## PRP16, Pre-mRNA-splicing factor ATP-dependent RNA helicase PRP16 in Saccharomyces cerevisiae [P15938]

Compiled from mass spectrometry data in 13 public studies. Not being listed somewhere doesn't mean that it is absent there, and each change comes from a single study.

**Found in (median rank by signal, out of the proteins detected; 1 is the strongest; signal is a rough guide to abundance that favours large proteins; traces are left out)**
• cultured cells  rank 1900 of 3700 (10 studies, middle half 1200 to 2200)

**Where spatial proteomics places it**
• nucleus  yeast cells

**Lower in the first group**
• clarified lysate of Saccharomyces cerevisiae BY4742 cells from log-phase culture | desiccated and rehydrated soluble fraction vs total lysate | 1.6-fold (n=3)

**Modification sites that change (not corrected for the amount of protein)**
• S143 phosphorylation (P15938): Saccharomyces cerevisiae cells grown in SD medium | 8 days of starvation vs exponential growth, both untreated | quantified only in day 8 untreated (n=3)